## Targeted polar metabolites in the liver of old male C57BL/6 mice after a morning fast

Left liver lobes were taken from male C57BL/6 mice aged about two years after a 6-hour morning fast, frozen within seconds of death, and extracted with cold methanol, acetonitrile and water. A targeted panel of amino acids, glycolytic and gluconeogenic intermediates, TCA-cycle acids and redox cofactors was measured by HILIC LC-MS. These animals are the controls in a study of liver-specific SIRT6 overexpression. SIRT6 is a sirtuin deacylase that regulates glucose metabolism and has been linked to longevity in mice.

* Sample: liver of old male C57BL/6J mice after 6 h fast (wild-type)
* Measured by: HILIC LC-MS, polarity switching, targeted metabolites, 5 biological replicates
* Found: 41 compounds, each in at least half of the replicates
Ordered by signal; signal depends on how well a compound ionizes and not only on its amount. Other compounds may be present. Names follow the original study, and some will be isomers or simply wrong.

* Glutamine
* Glutamic acid
* Glucose
* Lactic acid
* Malic acid
* Proline
* Leucine
* Isoleucine
* Tyrosine
* NAD+
* Valine
* Phenylalanine
* Succinic acid
* Aspartic acid
* Citric acid
* Methionine
* Threonine
* Tryptophan
* Lysine
* Glycine
* Glucose 6-phosphate
* Fructose 6-phosphate
* Serine
* Asparagine
* 2-Oxoglutaric acid
* NADH
* Pyruvic acid
* NADPH
* NADP+
* Histidine
* Acetyl-CoA
* Glycerol
* Fructose
* Glyceraldehyde 3-phosphate
* cis-Aconitic acid
* Phosphoenolpyruvic acid
* Acetoacetic acid
* Arginine
* Cystine
* Dihydroxyacetone phosphate
* Cysteine

Glutamine and glutamic acid lead the list, followed by glucose, lactic acid and malic acid, which fits a fasted liver handling nitrogen and gluconeogenic substrates. Arginine is near the bottom, consistent with the high arginase activity of hepatocytes. Signal intensities depend on how well each compound ionizes, so ranks between chemically different metabolites are only a rough guide to their relative amounts.